## Negative-ion LC-MS lipid inventory of the canine osteosarcoma line HMPOS

HMPOS is a canine osteosarcoma cell line. Cells grown in RPMI 1640 with fetal bovine serum were extracted with methyl-tert-butyl ether, and their lipids were measured by reversed-phase LC-MS in negative ion mode. The profiling supports efforts to relate lipid unsaturation to how readily canine cancer cells undergo ferroptosis.

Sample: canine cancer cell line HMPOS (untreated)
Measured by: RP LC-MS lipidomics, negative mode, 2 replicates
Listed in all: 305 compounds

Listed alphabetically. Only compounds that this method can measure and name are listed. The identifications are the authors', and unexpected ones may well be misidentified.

Arachidonic acid
CL 16:0_16:0_16:1_18:1 (tentative)
CL 16:0_16:1_16:1_18:1 (tentative)
CL 16:0_16:1_18:1_18:1
CL 16:0_16:1_18:1_20:4 (tentative)
CL 16:0_18:1_18:1_18:1
CL 16:0_18:1_18:1_20:4 (tentative)
CL 16:1_16:1_16:1_18:1 (tentative)
CL 16:1_16:1_18:1_18:1
CL 16:1_16:1_18:1_18:2
CL 16:1_16:1_18:1_18:4 (tentative)
CL 16:1_16:1_18:1_20:4 (tentative)
CL 16:1_16:1_18:1_22:4 (tentative)
CL 16:1_18:1_18:1_18:1
CL 16:1_18:1_18:1_18:2
CL 16:1_18:1_18:2_18:2
CL 16:1_18:1_18:2_20:4
CL 18:1_18:1_18:1_18:1
CL 18:1_18:1_18:1_18:2
CL 18:1_18:1_18:1_20:4 (tentative)
CL 18:1_18:1_18:2_18:2
CL 18:1_18:1_18:2_20:4 (tentative)
CL 18:1_18:2_18:2_18:2
DHA
Eicosatrienoic acid
FA 18:1
FA 18:2
LPC 16:0
LPC 16:1
LPC 18:0
LPC 18:1
LPE 16:0
LPE 16:1
LPE 18:0
LPE 18:1
LPE 20:2
LPE 20:4
LPE 22:4
LPE 22:5
LPE O-18:1
LPE P-16:0
LPE P-20:0
LPG 18:1
LPG 22:6
LPI 18:0
LPI 18:1
LPI 20:3
LPI 20:4
LPS 18:1
Palmitic acid
PC 14:0_14:0
PC 14:0_16:0
PC 14:0_16:1
PC 14:1_16:1
PC 14:1_20:4
PC 15:0_16:0
PC 15:0_16:1
PC 15:1_16:1
PC 15:1_18:2
PC 16:0_16:0
PC 16:0_16:1
PC 16:0_17:1
PC 16:0_18:0
PC 16:0_18:1
PC 16:0_18:3
PC 16:0_20:0
PC 16:0_20:3
PC 16:0_20:4
PC 16:0_20:5
PC 16:0_22:1
PC 16:0_22:6
PC 16:0_24:1
PC 16:1_16:1
PC 16:1_17:1
PC 16:1_18:1
PC 16:1_18:2
PC 16:1_18:3
PC 16:1_20:4
PC 16:1_20:5
PC 16:1_22:6
PC 17:1_18:1
PC 17:1_20:2
PC 17:1_20:4
PC 18:0_18:1
PC 18:0_18:3
PC 18:0_18:4
PC 18:0_20:4
PC 18:0_20:5
PC 18:0_22:3
PC 18:0_22:4
PC 18:0_22:5
PC 18:0_22:6
PC 18:0_24:4
PC 18:1_18:1
PC 18:1_18:2
PC 18:1_19:0
PC 18:1_19:1
PC 18:1_20:1
PC 18:1_20:2
PC 18:1_20:4
PC 18:1_20:5
PC 18:1_22:1
PC 18:1_22:2
PC 18:1_22:4
PC 18:1_22:5
PC 18:1_22:6
PC 18:1_24:0
PC 18:1_24:1
PC 18:1_24:2
PC 19:0_20:2
PC 20:1_20:3
PC 20:3_20:4
PC 20:4_20:4
PC 20:4_22:5
PC 20:4_22:6
PC O-16:0/14:0
PC O-16:0/16:0
PC O-16:0/16:1
PC O-16:0/20:4
PC O-16:0/22:1
PC O-16:1/18:1
PC O-18:0/16:0
PC O-18:0/18:1
PC O-18:0/20:4
PC O-18:0/22:1
PC O-18:0/22:4
PC O-18:1/16:0
PC O-18:1/16:1
PC O-18:1/20:4
PC O-20:0/16:0
PC P-16:0/16:0
PC P-16:0/20:4
PC P-16:1/18:1
PC P-16:1/22:4
PC P-18:1/20:4
PE 14:0_16:0
PE 14:0_16:1
PE 14:0_20:4
PE 16:0/16:0
PE 16:0_16:1
PE 16:0_17:1
PE 16:0_18:0
PE 16:0_18:1
PE 16:0_18:3
PE 16:0_20:3
PE 16:0_20:4
PE 16:0_20:5
PE 16:0_22:6
PE 16:1_16:1
PE 16:1_18:1
PE 16:1_18:2
PE 16:1_20:3
PE 16:1_20:4
PE 16:1_22:5
PE 16:1_22:6
PE 17:0_20:3
PE 17:0_20:4
PE 17:1_18:1
PE 18:0_18:1
PE 18:0_18:2
PE 18:0_20:1
PE 18:0_20:2
PE 18:0_20:4
PE 18:0_20:5
PE 18:0_22:4
PE 18:0_22:5
PE 18:0_22:6
PE 18:0_24:4
PE 18:0_24:5 (tentative)
PE 18:1/18:1
PE 18:1_18:2
PE 18:1_19:0
PE 18:1_20:1
PE 18:1_20:4
PE 18:1_20:5
PE 18:1_22:0
PE 18:1_22:1
PE 18:1_22:6
PE 18:1_24:0
PE 18:1_24:1
PE 18:2_24:0
PE 18:2_24:1
PE 19:0_20:2
PE 20:0_20:4
PE 20:2_22:2
PE 20:3_24:0
PE 20:4_22:0
PE 20:4_24:0
PE 20:4_24:1
PE O-16:0/18:1
PE O-16:0/20:2
PE O-16:1/16:1
PE O-16:1/18:1
PE O-18:0/16:0
PE O-18:0/20:2
PE O-18:0/20:3
PE O-18:0/22:2
PE O-18:1/16:0
PE O-18:1/18:1
PE O-18:1/20:0
PE O-18:1/20:1
PE O-18:1/20:2
PE O-18:1/22:0
PE O-18:1/22:1
PE O-18:1/22:2
PE O-18:1/22:4
PE O-20:1/16:0
PE O-20:1/22:4
PE O-22:1/20:4
PE P-16:0/18:3
PE P-16:0/20:4
PE P-16:0/20:5
PE P-16:0/22:4
PE P-16:1/20:4
PE P-18:0/17:1
PE P-18:0/19:1
PE P-18:0/20:4
PE P-18:0/20:5
PE P-18:0/22:5
PE P-18:1/16:1
PE P-18:1/18:1
PE P-18:1/18:2
PE P-18:1/20:4
PE P-18:1/20:5
PE P-18:1/22:2
PE P-18:1/22:4
PE P-18:1/22:5
PE P-18:1/22:6
PE P-20:0/20:4
PE P-20:0/22:6
PE P-20:1/22:1
PE P-20:1/22:2
PE P-20:1/22:5
PE P-22:1/20:4
PG 14:0_18:1
PG 16:0_18:1
PG 16:0_20:4
PG 16:0_22:6
PG 16:1_22:6
PG 18:1/18:1
PG 18:1_18:2
PG 18:1_22:5
PG 18:2_22:6
PG 20:3_22:6
PG 20:4_22:6
PG 22:6_22:6
PI 14:1_18:0
PI 16:0_18:1
PI 16:0_20:3
PI 16:0_20:4
PI 16:0_22:6
PI 16:0_24:4
PI 16:1_16:1
PI 16:1_18:1
PI 16:1_20:4
PI 17:0_20:4
PI 18:0_18:1
PI 18:0_18:2
PI 18:0_20:4
PI 18:0_22:3
PI 18:0_22:4
PI 18:0_22:6
PI 18:1_18:1
PI 18:1_20:2
PI 18:1_20:3
PI 18:1_20:4
PI 18:1_20:5
PI 18:1_22:5
PI 18:1_22:6
PS 16:0_16:1
PS 16:0_20:3
PS 16:0_20:4
PS 16:1_18:1
PS 16:1_19:1
PS 18:0_18:1
PS 18:0_20:1
PS 18:0_20:2
PS 18:0_20:3
PS 18:0_22:4
PS 18:0_24:6
PS 18:1_18:1
PS 18:1_18:2
PS 18:1_18:4
PS 18:1_19:1
PS 18:1_20:4
PS 18:1_22:0
PS 18:1_22:1
PS 18:1_24:0
PS 18:1_24:1
PS 18:2_20:3
PS 19:1_20:4 (tentative)
PS 20:1_20:2
PS 20:3_20:3
PS 20:3_20:4
PS 20:3_22:5
PS 20:3_22:6
PS 20:4_24:1
PS O-16:1_20:4
PS O-18:1_16:1
PS O-18:1_18:1
PS O-18:1_20:4
PS P-18:1_16:1
PS P-18:1_18:1
PS P-18:1_20:4
Stearic acid

Many cardiolipin species are detected, including tentatively assigned forms with 18:4, 20:4 and 22:4 chains. Polyunsaturated PE and PC species carrying 20:4, 22:5 and 22:6 chains are abundant in number, including plasmalogen forms.